Bos taurus GEMIN5 – Gem nuclear organelle associated protein 5

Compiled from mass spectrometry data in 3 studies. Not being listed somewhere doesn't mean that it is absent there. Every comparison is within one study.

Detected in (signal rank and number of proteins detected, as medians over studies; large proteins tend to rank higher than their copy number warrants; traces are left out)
testis — no. 150 of 4400 (1 study)
MDBK cells (Bos taurus with Caprine alphaherpesvirus 1) — no. 1400 of 3100 (1 study)
MDBK cells — no. 1500 of 3100 (1 study)
myoblasts — no. 2000 of 4800 (1 study)

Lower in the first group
conventional differentiation medium vs undifferentiated myoblasts in myoblast medium — primary bovine myoblast lines derived from skeletal muscle and expanded in culture — 2.4-fold (n=2)